**AHNAK (AHNAK nucleoprotein) in Canis lupus**

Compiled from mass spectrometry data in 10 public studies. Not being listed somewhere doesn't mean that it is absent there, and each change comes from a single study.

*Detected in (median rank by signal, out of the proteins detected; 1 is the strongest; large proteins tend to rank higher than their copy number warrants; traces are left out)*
* SI-6 cells (Canis lupus familiaris with Influenza A virus) — #12 of 1300 (1 study)
* MDCK cells (Canis lupus familiaris with Influenza A virus) — #14 of 1300 (1 study)
* endothelial colony-forming cells — #35 of 7200 (1 study)
* mammary gland stroma — #48 of 160 (1 study)
* mammary tumor — #480 of 2000 (1 study)

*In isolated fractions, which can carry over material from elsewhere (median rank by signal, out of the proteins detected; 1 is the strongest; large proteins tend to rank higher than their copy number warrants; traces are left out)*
* adipose-derived mesenchymal stem cells, culture medium — #8 of 580 (2 studies, 4 to 11)
* MDCK cells, extracellular vesicles — #26 of 680 (2 studies, 22 to 29)
* distal colon, mucus — #160 of 3600 (1 study)
* proximal colon, mucus — #230 of 3200 (1 study)
* dog uterine stromal cells, extracellular vesicles — #210 of 2200 (1 study)
* ileum, mucus — #380 of 3100 (1 study)
* jejunum, mucus — #530 of 3500 (1 study)
* cecum, mucus — #520 of 2700 (1 study)
* duodenum, mucus — #690 of 3300 (1 study)